**cdl-1 (Histone RNA hairpin-binding protein) in Caenorhabditis elegans [Q09599]**

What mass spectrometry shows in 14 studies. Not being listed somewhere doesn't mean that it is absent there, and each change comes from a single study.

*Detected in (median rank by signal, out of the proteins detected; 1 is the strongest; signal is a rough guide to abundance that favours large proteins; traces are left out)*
embryo | rank 780 of 1900 (1 study)
whole organism | rank 2200 of 4500 (5 studies, 1600 to 2300)
L4 larva | rank 2900 of 6000 (1 study)
young adult | rank 3000 of 5400 (1 study)
whole animal | rank 3300 of 5500 (2 studies, 3000 to 3600)
whole body | rank 3300 of 5100 (3 studies, 2400 to 3400)

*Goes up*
whole Caenorhabditis elegans worms; ufd-3 mutant vs wild type: 2.6x (n=3)
whole adult C. elegans worms; day 5 vs day 1 of adulthood, wild type: 3.2x (n=4)
whole adult C. elegans worms; day 15 vs day 1 of adulthood, wild type: 2.2x (n=4)
whole adult Caenorhabditis elegans worms fed E. coli HT115; adult day 12 vs adult day 2, both control RNAi: 2.3x (n=5)

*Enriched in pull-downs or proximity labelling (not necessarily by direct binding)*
anti-GFP nanobody pull-downs from embryo extracts of C. elegans expressing GFP-3xFLAG-CMTR-1; GFP-CMTR-1 pull-down vs control beads: 6x (n=4)